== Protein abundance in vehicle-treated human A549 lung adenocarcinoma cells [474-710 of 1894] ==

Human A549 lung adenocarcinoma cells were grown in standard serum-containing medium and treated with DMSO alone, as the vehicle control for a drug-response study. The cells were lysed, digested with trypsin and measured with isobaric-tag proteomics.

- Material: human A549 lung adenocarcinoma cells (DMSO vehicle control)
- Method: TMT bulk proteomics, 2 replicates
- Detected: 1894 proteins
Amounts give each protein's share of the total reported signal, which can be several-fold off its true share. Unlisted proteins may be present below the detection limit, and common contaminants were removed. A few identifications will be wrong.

{"Symbol": "HMGA1", "Protein name": "High mobility group protein HMG-I/HMG-Y", "Abundance (%)": 0.056}
{"Symbol": "MYH10", "Protein name": "Myosin-10", "Abundance (%)": 0.056}
{"Symbol": "GSN", "Protein name": "Gelsolin", "Abundance (%)": 0.055}
{"Symbol": "AIFM1", "Protein name": "Apoptosis-inducing factor 1, mitochondrial", "Abundance (%)": 0.055}
{"Symbol": "BZW1", "Protein name": "eIF5-mimic protein 2", "Abundance (%)": 0.055}
{"Symbol": "KIF5B", "Protein name": "Kinesin-1 heavy chain", "Abundance (%)": 0.055}
{"Symbol": "ACTR2", "Protein name": "Actin-related protein 2", "Abundance (%)": 0.054}
{"Symbol": "RAB1A", "Protein name": "Ras-related protein Rab-1A", "Abundance (%)": 0.054}
{"Symbol": "SKP1", "Protein name": "S-phase kinase-associated protein 1", "Abundance (%)": 0.054}
{"Symbol": "MYO1B", "Protein name": "Unconventional myosin-Ib", "Abundance (%)": 0.054}
{"Symbol": "S100A13", "Protein name": "Protein S100-A13", "Abundance (%)": 0.054}
{"Symbol": "CPLX2", "Protein name": "Complexin-2", "Abundance (%)": 0.054}
{"Symbol": "EHD1", "Protein name": "EH domain-containing protein 1", "Abundance (%)": 0.054}
{"Symbol": "ATP5PO", "Protein name": "ATP synthase peripheral stalk subunit OSCP, mitochondrial", "Abundance (%)": 0.054}
{"Symbol": "MCM3", "Protein name": "DNA replication licensing factor MCM3", "Abundance (%)": 0.054}
{"Symbol": "EPHX1", "Protein name": "Epoxide hydrolase 1", "Abundance (%)": 0.054}
{"Symbol": "MCM6", "Protein name": "DNA replication licensing factor MCM6", "Abundance (%)": 0.053}
{"Symbol": "ALYREF", "Protein name": "THO complex subunit 4", "Abundance (%)": 0.053}
{"Symbol": "CRYZ", "Protein name": "Quinone oxidoreductase", "Abundance (%)": 0.053}
{"Symbol": "GLS", "Protein name": "Glutaminase kidney isoform, mitochondrial", "Abundance (%)": 0.053}
{"Symbol": "RPS14", "Protein name": "Small ribosomal subunit protein uS11", "Abundance (%)": 0.052}
{"Symbol": "ALDH18A1", "Protein name": "Delta-1-pyrroline-5-carboxylate synthase", "Abundance (%)": 0.052}
{"Symbol": "TRIM25", "Protein name": "E3 ubiquitin/ISG15 ligase TRIM25", "Abundance (%)": 0.052}
{"Symbol": "YWHAB", "Protein name": "14-3-3 protein beta/alpha", "Abundance (%)": 0.052}
{"Symbol": "PUF60", "Protein name": "Poly(U)-binding-splicing factor PUF60", "Abundance (%)": 0.052}
{"Symbol": "TMPO", "Protein name": "Lamina-associated polypeptide 2, isoform alpha", "Abundance (%)": 0.052}
{"Symbol": "COPG1", "Protein name": "Coatomer subunit gamma-1", "Abundance (%)": 0.052}
{"Symbol": "HDLBP", "Protein name": "Vigilin", "Abundance (%)": 0.051}
{"Symbol": "SF3B1", "Protein name": "Splicing factor 3B subunit 1", "Abundance (%)": 0.051}
{"Symbol": "RCC2", "Protein name": "Protein RCC2", "Abundance (%)": 0.051}
{"Symbol": "CPNE3", "Protein name": "Copine-3", "Abundance (%)": 0.051}
{"Symbol": "PRDX5", "Protein name": "Peroxiredoxin-5, mitochondrial", "Abundance (%)": 0.051}
{"Symbol": "MACROH2A1", "Protein name": "Core histone macro-H2A.1", "Abundance (%)": 0.05}
{"Symbol": "RPL31", "Protein name": "Large ribosomal subunit protein eL31", "Abundance (%)": 0.05}
{"Symbol": "ENO3", "Protein name": "Beta-enolase", "Abundance (%)": 0.05}
{"Symbol": "PSMB1", "Protein name": "Proteasome subunit beta type-1", "Abundance (%)": 0.05}
{"Symbol": "SLC7A5", "Protein name": "Large neutral amino acids transporter small subunit 1", "Abundance (%)": 0.05}
{"Symbol": "FUBP1", "Protein name": "Far upstream element-binding protein 1", "Abundance (%)": 0.05}
{"Symbol": "RPS21", "Protein name": "Small ribosomal subunit protein eS21", "Abundance (%)": 0.05}
{"Symbol": "NUP93", "Protein name": "Nuclear pore complex protein Nup93", "Abundance (%)": 0.049}
{"Symbol": "RPL18", "Protein name": "Large ribosomal subunit protein eL18", "Abundance (%)": 0.049}
{"Symbol": "HNRNPH3", "Protein name": "Heterogeneous nuclear ribonucleoprotein H3", "Abundance (%)": 0.049}
{"Symbol": "NARS1", "Protein name": "Asparagine--tRNA ligase, cytoplasmic", "Abundance (%)": 0.049}
{"Symbol": "STOML2", "Protein name": "Stomatin-like protein 2, mitochondrial", "Abundance (%)": 0.049}
{"Symbol": "COX4I1", "Protein name": "Cytochrome c oxidase subunit 4 isoform 1, mitochondrial", "Abundance (%)": 0.049}
{"Symbol": "HNRNPH1", "Protein name": "Heterogeneous nuclear ribonucleoprotein H", "Abundance (%)": 0.049}
{"Symbol": "RPL22", "Protein name": "Large ribosomal subunit protein eL22", "Abundance (%)": 0.049}
{"Symbol": "FABP5", "Protein name": "Fatty acid-binding protein 5", "Abundance (%)": 0.049}
{"Symbol": "PTMS", "Protein name": "Parathymosin", "Abundance (%)": 0.049}
{"Symbol": "CTSB", "Protein name": "Cathepsin B", "Abundance (%)": 0.049}
{"Symbol": "PSMA3", "Protein name": "Proteasome subunit alpha type-3", "Abundance (%)": 0.048}
{"Symbol": "APMAP", "Protein name": "Adipocyte plasma membrane-associated protein", "Abundance (%)": 0.048}
{"Symbol": "CTSD", "Protein name": "Cathepsin D", "Abundance (%)": 0.048}
{"Symbol": "HINT1", "Protein name": "Adenosine 5'-monophosphoramidase HINT1", "Abundance (%)": 0.048}
{"Symbol": "H2AC20", "Protein name": "Histone H2A type 2-C", "Abundance (%)": 0.048}
{"Symbol": "CHORDC1", "Protein name": "Cysteine and histidine-rich domain-containing protein 1", "Abundance (%)": 0.047}
{"Symbol": "EIF1AX", "Protein name": "Eukaryotic translation initiation factor 1A, X-chromosomal", "Abundance (%)": 0.047}
{"Symbol": "ARCN1", "Protein name": "Coatomer subunit delta", "Abundance (%)": 0.047}
{"Symbol": "TMSB10", "Protein name": "Thymosin beta-10", "Abundance (%)": 0.047}
{"Symbol": "IPO5", "Protein name": "Importin-5", "Abundance (%)": 0.047}
{"Symbol": "GMPS", "Protein name": "GMP synthase [glutamine-hydrolyzing]", "Abundance (%)": 0.047}
{"Symbol": "TOMM70", "Protein name": "Mitochondrial import receptor subunit TOM70", "Abundance (%)": 0.046}
{"Symbol": "MYL12B", "Protein name": "Myosin regulatory light chain 12B", "Abundance (%)": 0.046}
{"Symbol": "RPL29", "Protein name": "Large ribosomal subunit protein eL29", "Abundance (%)": 0.046}
{"Symbol": "DDX46", "Protein name": "Probable ATP-dependent RNA helicase DDX46", "Abundance (%)": 0.046}
{"Symbol": "SNRNP70", "Protein name": "U1 small nuclear ribonucleoprotein 70 kDa", "Abundance (%)": 0.046}
{"Symbol": "PSMC4", "Protein name": "26S proteasome regulatory subunit 6B", "Abundance (%)": 0.046}
{"Symbol": "SEPTIN2", "Protein name": "Septin-2", "Abundance (%)": 0.046}
{"Symbol": "RPLP1", "Protein name": "Large ribosomal subunit protein P1", "Abundance (%)": 0.046}
{"Symbol": "S100A11", "Protein name": "Protein S100-A11", "Abundance (%)": 0.046}
{"Symbol": "FH", "Protein name": "Fumarate hydratase, mitochondrial", "Abundance (%)": 0.046}
{"Symbol": "PPM1G", "Protein name": "Protein phosphatase 1G", "Abundance (%)": 0.046}
{"Symbol": "TOMM40", "Protein name": "Mitochondrial import receptor subunit TOM40 homolog", "Abundance (%)": 0.045}
{"Symbol": "PSMD6", "Protein name": "26S proteasome non-ATPase regulatory subunit 6", "Abundance (%)": 0.045}
{"Symbol": "KHDRBS1", "Protein name": "KH domain-containing, RNA-binding, signal transduction-associated protein 1", "Abundance (%)": 0.045}
{"Symbol": "AIMP2", "Protein name": "Aminoacyl tRNA synthase complex-interacting multifunctional protein 2", "Abundance (%)": 0.045}
{"Symbol": "TBCA", "Protein name": "Tubulin-specific chaperone A", "Abundance (%)": 0.045}
{"Symbol": "ERP29", "Protein name": "Endoplasmic reticulum resident protein 29", "Abundance (%)": 0.045}
{"Symbol": "ALDH2", "Protein name": "Aldehyde dehydrogenase, mitochondrial", "Abundance (%)": 0.045}
{"Symbol": "LMNB2", "Protein name": "Lamin-B2", "Abundance (%)": 0.044}
{"Symbol": "SRSF7", "Protein name": "Serine/arginine-rich splicing factor 7", "Abundance (%)": 0.044}
{"Symbol": "HNRNPA0", "Protein name": "Heterogeneous nuclear ribonucleoprotein A0", "Abundance (%)": 0.044}
{"Symbol": "MCM4", "Protein name": "DNA replication licensing factor MCM4", "Abundance (%)": 0.044}
{"Symbol": "IMUP", "Protein name": "Immortalization up-regulated protein", "Abundance (%)": 0.044}
{"Symbol": "PSMA5", "Protein name": "Proteasome subunit alpha type-5", "Abundance (%)": 0.044}
{"Symbol": "IDH3A", "Protein name": "Isocitrate dehydrogenase [NAD] subunit alpha, mitochondrial", "Abundance (%)": 0.043}
{"Symbol": "TXNDC5", "Protein name": "Thioredoxin domain-containing protein 5", "Abundance (%)": 0.043}
{"Symbol": "PAFAH1B1", "Protein name": "Platelet-activating factor acetylhydrolase IB subunit beta", "Abundance (%)": 0.043}
{"Symbol": "UPF1", "Protein name": "Regulator of nonsense transcripts 1", "Abundance (%)": 0.043}
{"Symbol": "WDR11", "Protein name": "WD repeat-containing protein 11", "Abundance (%)": 0.043}
{"Symbol": "BCAP31", "Protein name": "B-cell receptor-associated protein 31", "Abundance (%)": 0.043}
{"Symbol": "RTRAF", "Protein name": "RNA transcription, translation and transport factor protein", "Abundance (%)": 0.043}
{"Symbol": "SUCLG1", "Protein name": "Succinate--CoA ligase [ADP/GDP-forming] subunit alpha, mitochondrial", "Abundance (%)": 0.043}
{"Symbol": "COX7C", "Protein name": "Cytochrome c oxidase subunit 7C, mitochondrial", "Abundance (%)": 0.042}
{"Symbol": "PPIF", "Protein name": "Peptidyl-prolyl cis-trans isomerase F, mitochondrial", "Abundance (%)": 0.042}
{"Symbol": "RRM1", "Protein name": "Ribonucleoside-diphosphate reductase large subunit", "Abundance (%)": 0.042}
{"Symbol": "SF3A3", "Protein name": "Splicing factor 3A subunit 3", "Abundance (%)": 0.042}
{"Symbol": "VAPA", "Protein name": "Vesicle-associated membrane protein-associated protein A", "Abundance (%)": 0.042}
{"Symbol": "CBX3", "Protein name": "Chromobox protein homolog 3", "Abundance (%)": 0.042}
{"Symbol": "BLVRB", "Protein name": "Flavin reductase (NADPH)", "Abundance (%)": 0.042}
{"Symbol": "EIF3M", "Protein name": "Eukaryotic translation initiation factor 3 subunit M", "Abundance (%)": 0.042}
{"Symbol": "PLIN3", "Protein name": "Perilipin-3", "Abundance (%)": 0.042}
{"Symbol": "GFPT1", "Protein name": "Glutamine--fructose-6-phosphate aminotransferase [isomerizing] 1", "Abundance (%)": 0.042}
{"Symbol": "ANXA11", "Protein name": "Annexin A11", "Abundance (%)": 0.042}
{"Symbol": "SFXN1", "Protein name": "Sideroflexin-1", "Abundance (%)": 0.041}
{"Symbol": "EIF3F", "Protein name": "Eukaryotic translation initiation factor 3 subunit F", "Abundance (%)": 0.041}
{"Symbol": "UBE2M", "Protein name": "NEDD8-conjugating enzyme Ubc12", "Abundance (%)": 0.041}
{"Symbol": "SEPTIN9", "Protein name": "Septin-9", "Abundance (%)": 0.041}
{"Symbol": "PDCD5", "Protein name": "Programmed cell death protein 5", "Abundance (%)": 0.041}
{"Symbol": "SLC25A11", "Protein name": "Mitochondrial 2-oxoglutarate/malate carrier protein", "Abundance (%)": 0.041}
{"Symbol": "LARS1", "Protein name": "Leucine--tRNA ligase, cytoplasmic", "Abundance (%)": 0.041}
{"Symbol": "TMED10", "Protein name": "Transmembrane emp24 domain-containing protein 10", "Abundance (%)": 0.041}
{"Symbol": "MVP", "Protein name": "Major vault protein", "Abundance (%)": 0.041}
{"Symbol": "WARS1", "Protein name": "Tryptophan--tRNA ligase, cytoplasmic", "Abundance (%)": 0.041}
{"Symbol": "DTYMK", "Protein name": "Thymidylate kinase", "Abundance (%)": 0.041}
{"Symbol": "CYB5B", "Protein name": "Cytochrome b5 type B", "Abundance (%)": 0.041}
{"Symbol": "RPA1", "Protein name": "Replication protein A 70 kDa DNA-binding subunit", "Abundance (%)": 0.041}
{"Symbol": "ADAR", "Protein name": "Double-stranded RNA-specific adenosine deaminase", "Abundance (%)": 0.04}
{"Symbol": "CAPZB", "Protein name": "F-actin-capping protein subunit beta", "Abundance (%)": 0.04}
{"Symbol": "PSMB2", "Protein name": "Proteasome subunit beta type-2", "Abundance (%)": 0.04}
{"Symbol": "DDOST", "Protein name": "Dolichyl-diphosphooligosaccharide--protein glycosyltransferase 48 kDa subunit", "Abundance (%)": 0.04}
{"Symbol": "GRPEL1", "Protein name": "GrpE protein homolog 1, mitochondrial", "Abundance (%)": 0.04}
{"Symbol": "THRAP3", "Protein name": "Thyroid hormone receptor-associated protein 3", "Abundance (%)": 0.04}
{"Symbol": "CLTA", "Protein name": "Clathrin light chain A", "Abundance (%)": 0.039}
{"Symbol": "POR", "Protein name": "NADPH--cytochrome P450 reductase", "Abundance (%)": 0.039}
{"Symbol": "EIF2S1", "Protein name": "Eukaryotic translation initiation factor 2 subunit 1", "Abundance (%)": 0.039}
{"Symbol": "BLVRA", "Protein name": "Biliverdin reductase A", "Abundance (%)": 0.039}
{"Symbol": "SF3A1", "Protein name": "Splicing factor 3A subunit 1", "Abundance (%)": 0.039}
{"Symbol": "NOP56", "Protein name": "Nucleolar protein 56", "Abundance (%)": 0.039}
{"Symbol": "COPB2", "Protein name": "Coatomer subunit beta'", "Abundance (%)": 0.039}
{"Symbol": "ERH", "Protein name": "Enhancer of rudimentary homolog", "Abundance (%)": 0.039}
{"Symbol": "FARSB", "Protein name": "Phenylalanine--tRNA ligase beta subunit", "Abundance (%)": 0.039}
{"Symbol": "CAPNS1", "Protein name": "Calpain small subunit 1", "Abundance (%)": 0.038}
{"Symbol": "ACOT7", "Protein name": "Cytosolic acyl coenzyme A thioester hydrolase", "Abundance (%)": 0.038}
{"Symbol": "RPL36A", "Protein name": "Large ribosomal subunit protein eL42", "Abundance (%)": 0.038}
{"Symbol": "PABPC4", "Protein name": "Polyadenylate-binding protein 4", "Abundance (%)": 0.038}
{"Symbol": "PSMD14", "Protein name": "26S proteasome non-ATPase regulatory subunit 14", "Abundance (%)": 0.038}
{"Symbol": "COX5A", "Protein name": "Cytochrome c oxidase subunit 5A, mitochondrial", "Abundance (%)": 0.038}
{"Symbol": "ELOC", "Protein name": "Elongin-C", "Abundance (%)": 0.038}
{"Symbol": "MRPL12", "Protein name": "Large ribosomal subunit protein bL12m", "Abundance (%)": 0.038}
{"Symbol": "TPM2", "Protein name": "Tropomyosin beta chain", "Abundance (%)": 0.038}
{"Symbol": "SDHA", "Protein name": "Succinate dehydrogenase [ubiquinone] flavoprotein subunit, mitochondrial", "Abundance (%)": 0.038}
{"Symbol": "EIF3E", "Protein name": "Eukaryotic translation initiation factor 3 subunit E", "Abundance (%)": 0.038}
{"Symbol": "GOT1", "Protein name": "Aspartate aminotransferase, cytoplasmic", "Abundance (%)": 0.037}
{"Symbol": "TECR", "Protein name": "Very-long-chain enoyl-CoA reductase", "Abundance (%)": 0.037}
{"Symbol": "AHCYL1", "Protein name": "S-adenosylhomocysteine hydrolase-like protein 1", "Abundance (%)": 0.037}
{"Symbol": "PSMB7", "Protein name": "Proteasome subunit beta type-7", "Abundance (%)": 0.037}
{"Symbol": "TSN", "Protein name": "Translin", "Abundance (%)": 0.037}
{"Symbol": "ANXA6", "Protein name": "Annexin A6", "Abundance (%)": 0.037}
{"Symbol": "CSNK2A1", "Protein name": "Casein kinase II subunit alpha", "Abundance (%)": 0.037}
{"Symbol": "GTPBP4", "Protein name": "GTP-binding protein 4", "Abundance (%)": 0.037}
{"Symbol": "RPL36", "Protein name": "Large ribosomal subunit protein eL36", "Abundance (%)": 0.037}
{"Symbol": "UQCRB", "Protein name": "Cytochrome b-c1 complex subunit 7", "Abundance (%)": 0.037}
{"Symbol": "HPRT1", "Protein name": "Hypoxanthine-guanine phosphoribosyltransferase", "Abundance (%)": 0.037}
{"Symbol": "DNAJB1", "Protein name": "DnaJ homolog subfamily B member 1", "Abundance (%)": 0.037}
{"Symbol": "MGST3", "Protein name": "Glutathione S-transferase 3, mitochondrial", "Abundance (%)": 0.036}
{"Symbol": "EIF3G", "Protein name": "Eukaryotic translation initiation factor 3 subunit G", "Abundance (%)": 0.036}
{"Symbol": "RBBP7", "Protein name": "Histone-binding protein RBBP7", "Abundance (%)": 0.036}
{"Symbol": "MCM2", "Protein name": "DNA replication licensing factor MCM2", "Abundance (%)": 0.036}
{"Symbol": "TPM1", "Protein name": "Tropomyosin alpha-1 chain", "Abundance (%)": 0.036}
{"Symbol": "PCBP2", "Protein name": "Poly(rC)-binding protein 2", "Abundance (%)": 0.036}
{"Symbol": "ATP1B1", "Protein name": "Sodium/potassium-transporting ATPase subunit beta-1", "Abundance (%)": 0.036}
{"Symbol": "JPT1", "Protein name": "Jupiter microtubule associated homolog 1", "Abundance (%)": 0.036}
{"Symbol": "STAT1", "Protein name": "Signal transducer and activator of transcription 1-alpha/beta", "Abundance (%)": 0.035}
{"Symbol": "SUB1", "Protein name": "Activated RNA polymerase II transcriptional coactivator p15", "Abundance (%)": 0.035}
{"Symbol": "UBE2L3", "Protein name": "Ubiquitin-conjugating enzyme E2 L3", "Abundance (%)": 0.035}
{"Symbol": "MARS1", "Protein name": "Methionine--tRNA ligase, cytoplasmic", "Abundance (%)": 0.035}
{"Symbol": "RDX", "Protein name": "Radixin", "Abundance (%)": 0.035}
{"Symbol": "SPR", "Protein name": "Sepiapterin reductase", "Abundance (%)": 0.035}
{"Symbol": "PHGDH", "Protein name": "D-3-phosphoglycerate dehydrogenase", "Abundance (%)": 0.035}
{"Symbol": "PHPT1", "Protein name": "14 kDa phosphohistidine phosphatase", "Abundance (%)": 0.034}
{"Symbol": "MRTO4", "Protein name": "mRNA turnover protein 4 homolog", "Abundance (%)": 0.034}
{"Symbol": "DDX39B", "Protein name": "Spliceosome RNA helicase DDX39B", "Abundance (%)": 0.034}
{"Symbol": "NUDT21", "Protein name": "Cleavage and polyadenylation specificity factor subunit 5", "Abundance (%)": 0.034}
{"Symbol": "ELOB", "Protein name": "Elongin-B", "Abundance (%)": 0.034}
{"Symbol": "TPR", "Protein name": "Nucleoprotein TPR", "Abundance (%)": 0.034}
{"Symbol": "ATP5IF1", "Protein name": "ATPase inhibitor, mitochondrial", "Abundance (%)": 0.034}
{"Symbol": "PDLIM1", "Protein name": "PDZ and LIM domain protein 1", "Abundance (%)": 0.034}
{"Symbol": "TRA2B", "Protein name": "Transformer-2 protein homolog beta", "Abundance (%)": 0.034}
{"Symbol": "AK1", "Protein name": "Adenylate kinase isoenzyme 1", "Abundance (%)": 0.034}
{"Symbol": "ACTN2", "Protein name": "Alpha-actinin-2", "Abundance (%)": 0.034}
{"Symbol": "FUBP3", "Protein name": "Far upstream element-binding protein 3", "Abundance (%)": 0.033}
{"Symbol": "ITGA3", "Protein name": "Integrin alpha-3", "Abundance (%)": 0.033}
{"Symbol": "BSG", "Protein name": "Basigin", "Abundance (%)": 0.033}
{"Symbol": "AGPS", "Protein name": "Alkyldihydroxyacetonephosphate synthase, peroxisomal", "Abundance (%)": 0.033}
{"Symbol": "G3BP2", "Protein name": "Ras GTPase-activating protein-binding protein 2", "Abundance (%)": 0.033}
{"Symbol": "KPNA2", "Protein name": "Importin subunit alpha-1", "Abundance (%)": 0.033}
{"Symbol": "CBX5", "Protein name": "Chromobox protein homolog 5", "Abundance (%)": 0.033}
{"Symbol": "LAP3", "Protein name": "Cytosol aminopeptidase", "Abundance (%)": 0.033}
{"Symbol": "IDH2", "Protein name": "Isocitrate dehydrogenase [NADP], mitochondrial", "Abundance (%)": 0.032}
{"Symbol": "NFKB2", "Protein name": "Nuclear factor NF-kappa-B p100 subunit", "Abundance (%)": 0.032}
{"Symbol": "PGM1", "Protein name": "Phosphoglucomutase-1", "Abundance (%)": 0.032}
{"Symbol": "ACOT9", "Protein name": "Acyl-coenzyme A thioesterase 9, mitochondrial", "Abundance (%)": 0.032}
{"Symbol": "HSD17B12", "Protein name": "Very-long-chain 3-oxoacyl-CoA reductase", "Abundance (%)": 0.032}
{"Symbol": "CYCS", "Protein name": "Cytochrome c", "Abundance (%)": 0.032}
{"Symbol": "RAB14", "Protein name": "Ras-related protein Rab-14", "Abundance (%)": 0.032}
{"Symbol": "TXNDC12", "Protein name": "Thioredoxin domain-containing protein 12", "Abundance (%)": 0.032}
{"Symbol": "PSMD12", "Protein name": "26S proteasome non-ATPase regulatory subunit 12", "Abundance (%)": 0.032}
{"Symbol": "H2AZ2", "Protein name": "Histone H2A.V", "Abundance (%)": 0.032}
{"Symbol": "RBM4", "Protein name": "RNA-binding protein 4", "Abundance (%)": 0.032}
{"Symbol": "LMAN1", "Protein name": "Protein ERGIC-53", "Abundance (%)": 0.032}
{"Symbol": "RAC1", "Protein name": "Ras-related C3 botulinum toxin substrate 1", "Abundance (%)": 0.032}
{"Symbol": "ARPC5", "Protein name": "Actin-related protein 2/3 complex subunit 5", "Abundance (%)": 0.031}
{"Symbol": "VPS29", "Protein name": "Vacuolar protein sorting-associated protein 29", "Abundance (%)": 0.031}
{"Symbol": "PSMB5", "Protein name": "Proteasome subunit beta type-5", "Abundance (%)": 0.031}
{"Symbol": "MESD", "Protein name": "LRP chaperone MESD", "Abundance (%)": 0.031}
{"Symbol": "SRRT", "Protein name": "Serrate RNA effector molecule homolog", "Abundance (%)": 0.031}
{"Symbol": "HARS1", "Protein name": "Histidine--tRNA ligase, cytoplasmic", "Abundance (%)": 0.031}
{"Symbol": "TNPO1", "Protein name": "Transportin-1", "Abundance (%)": 0.031}
{"Symbol": "GCLC", "Protein name": "Glutamate--cysteine ligase catalytic subunit", "Abundance (%)": 0.031}
{"Symbol": "BCCIP", "Protein name": "BRCA2 and CDKN1A-interacting protein", "Abundance (%)": 0.031}
{"Symbol": "API5", "Protein name": "Apoptosis inhibitor 5", "Abundance (%)": 0.031}
{"Symbol": "ARPC4", "Protein name": "Actin-related protein 2/3 complex subunit 4", "Abundance (%)": 0.031}
{"Symbol": "GRHPR", "Protein name": "Glyoxylate reductase/hydroxypyruvate reductase", "Abundance (%)": 0.03}
{"Symbol": "RAB35", "Protein name": "Ras-related protein Rab-35", "Abundance (%)": 0.03}
{"Symbol": "MANF", "Protein name": "Mesencephalic astrocyte-derived neurotrophic factor", "Abundance (%)": 0.03}
{"Symbol": "AK2", "Protein name": "Adenylate kinase 2, mitochondrial", "Abundance (%)": 0.03}
{"Symbol": "GLO1", "Protein name": "Lactoylglutathione lyase", "Abundance (%)": 0.03}
{"Symbol": "SCP2", "Protein name": "Sterol carrier protein 2", "Abundance (%)": 0.03}
{"Symbol": "H2AX", "Protein name": "Histone H2AX", "Abundance (%)": 0.03}
{"Symbol": "EIF3H", "Protein name": "Eukaryotic translation initiation factor 3 subunit H", "Abundance (%)": 0.03}
{"Symbol": "ZNF207", "Protein name": "BUB3-interacting and GLEBS motif-containing protein ZNF207", "Abundance (%)": 0.03}
{"Symbol": "RPS26", "Protein name": "Small ribosomal subunit protein eS26", "Abundance (%)": 0.03}
{"Symbol": "MAGOHB", "Protein name": "Protein mago nashi homolog 2", "Abundance (%)": 0.03}
{"Symbol": "ATP5PB", "Protein name": "ATP synthase peripheral stalk subunit b, mitochondrial", "Abundance (%)": 0.03}
{"Symbol": "SNRPB", "Protein name": "Small nuclear ribonucleoprotein-associated proteins B and B'", "Abundance (%)": 0.03}
{"Symbol": "CAST", "Protein name": "Calpastatin", "Abundance (%)": 0.03}
{"Symbol": "ACTG1", "Protein name": "Actin, cytoplasmic 2", "Abundance (%)": 0.03}
{"Symbol": "ATL3", "Protein name": "Atlastin-3", "Abundance (%)": 0.03}
{"Symbol": "DARS2", "Protein name": "Aspartate--tRNA ligase, mitochondrial", "Abundance (%)": 0.03}
{"Symbol": "MSH2", "Protein name": "DNA mismatch repair protein Msh2", "Abundance (%)": 0.029}
{"Symbol": "DLST", "Protein name": "Dihydrolipoyllysine-residue succinyltransferase component of 2-oxoglutarate dehydrogenase complex, mitochondrial", "Abundance (%)": 0.029}
{"Symbol": "CAPZA1", "Protein name": "F-actin-capping protein subunit alpha-1", "Abundance (%)": 0.029}
{"Symbol": "UBAP2L", "Protein name": "Ubiquitin-associated protein 2-like", "Abundance (%)": 0.029}
{"Symbol": "SF1", "Protein name": "Splicing factor 1", "Abundance (%)": 0.029}
{"Symbol": "CSDE1", "Protein name": "Cold shock domain-containing protein E1", "Abundance (%)": 0.029}
{"Symbol": "NUDT5", "Protein name": "ADP-sugar pyrophosphatase", "Abundance (%)": 0.029}